## dGDP

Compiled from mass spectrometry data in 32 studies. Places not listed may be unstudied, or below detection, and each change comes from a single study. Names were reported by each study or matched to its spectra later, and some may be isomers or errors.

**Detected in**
heart (Mus musculus): 3 studies
blood plasma (Mus musculus): 2 studies
kidney (Mus musculus): 2 studies
liver (Mus musculus): 2 studies
cultured cells (Saccharomyces cerevisiae): 2 studies
embryo (Danio rerio): 1 study
larva (Danio rerio): 1 study
pancreas (Homo sapiens): 1 study
keratinocytes (Homo sapiens): 1 study
sputum (Homo sapiens): 1 study
prostate (Homo sapiens): 1 study
MCF-7 cells (Homo sapiens): 1 study
blood platelets (Homo sapiens): 1 study
HOG cells (Homo sapiens): 1 study
neutrophils (Homo sapiens): 1 study
ICC21 cells (Homo sapiens): 1 study
peripheral blood mononuclear cells (Homo sapiens): 1 study
blood serum (Homo sapiens): 1 study
BT-474 cells (Homo sapiens): 1 study
MDA-MB-231 cells (Homo sapiens): 1 study
PC-3 cells (Homo sapiens): 1 study
cecal contents (Mus musculus): 1 study
stress erythroid progenitors (Mus musculus): 1 study
hematopoietic stem and progenitor cells (Mus musculus): 1 study
CD8+ T cells (Mus musculus): 1 study
brain (Mus musculus): 1 study
lung tumor-derived cell lines (Mus musculus): 1 study
lung (Mus musculus): 1 study
skeletal muscle (Mus musculus): 1 study
cultured cells (Plasmodium falciparum): 1 study
cultured cells (Porphyromonas gingivalis): 1 study
liver (Rattus norvegicus): 1 study
adult female worms (Schistosoma mansoni): 1 study
cultured cells (Trypanosoma brucei brucei): 1 study

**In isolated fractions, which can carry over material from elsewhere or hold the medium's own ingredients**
cardiac fibroblasts, culture medium (Homo sapiens): 1 study
culture medium (Mus musculus): 1 study

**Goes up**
SAM1 SAM2 double-knockout Saccharomyces cerevisiae cells (CEN.PK) | 4 h after SAM withdrawal vs 0 h | 3× (n=3)
SAM1 SAM2 double-knockout Saccharomyces cerevisiae cells (CEN.PK) | 6 h after SAM withdrawal vs 0 h | 5.1× (n=3)
SAM1 SAM2 double-knockout Saccharomyces cerevisiae cells (CEN.PK) | 15 h after SAM withdrawal vs 0 h | 4.7× (n=3)

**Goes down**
serum of patients tested for SARS-CoV-2 | mild COVID-19 vs SARS-CoV-2 negative | 1.9× (n=17)
cultured bloodstream-form Trypanosoma brucei brucei strain 427 cells | MIPS15 (1 µM, 5 h) vs DMSO | 1.6× (n=4)
culture medium conditioned by activated mouse OT-I CD8+ T cells vs cell culture medium without cells, incubated for 10 h | medium after 10 h of activated T cell culture vs blank medium at 10 h | 1.6× (n=3)
heart tissue of mice | CHCHD10 S55L mutant vs wild type at 125 days | 3.2× (n=6)
heart tissue of mice | CHCHD10 S55L mutant vs wild type at 225 days | 4.6× (n=5)